# Schizosaccharomyces pombe glt1 (Glutamate synthase [NADH])

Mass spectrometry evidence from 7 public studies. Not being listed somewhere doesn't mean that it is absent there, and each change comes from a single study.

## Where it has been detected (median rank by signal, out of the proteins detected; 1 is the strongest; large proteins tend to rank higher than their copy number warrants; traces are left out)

* cultured cells [no. 180 of 1800 (4 studies, 32 to 300)]

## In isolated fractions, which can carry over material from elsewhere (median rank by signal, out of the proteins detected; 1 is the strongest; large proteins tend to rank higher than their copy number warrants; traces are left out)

* cultured cells, culture medium [no. 480 of 2800 (1 study)]

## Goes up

* culture medium of Schizosaccharomyces pombe cells grown in defined synthetic medium for 12 h; phosphate starvation for 12 h vs phosphate-replete medium: 1.7-fold (n=3)

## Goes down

* Schizosaccharomyces pombe whole-cell lysates; phosphate-free medium for 8 h vs before starvation: 1.3-fold
* Schizosaccharomyces pombe whole-cell lysates; phosphate-free medium for 24 h vs before starvation: 1.4-fold

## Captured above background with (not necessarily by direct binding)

* anti-GFP pull-downs from Schizosaccharomyces pombe cells; Epe1ΔN150-GFP pull-down vs untagged control: 2.2-fold (n=3)